# Signal peptidase complex subunit 3 (SPCS3) in Chlorocebus sabaeus

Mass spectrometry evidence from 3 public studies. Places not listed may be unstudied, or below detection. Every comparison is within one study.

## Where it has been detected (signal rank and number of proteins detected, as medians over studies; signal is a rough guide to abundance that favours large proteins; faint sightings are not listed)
COS-7 cells  #1700 of 7900 (1 study)
Vero E6 cells (Chlorocebus sabaeus with Severe acute respiratory syndrome coronavirus 2)  #2500 of 4300 (2 studies, 760 to 4200)
Vero E6 cells  #4200 of 6100 (1 study)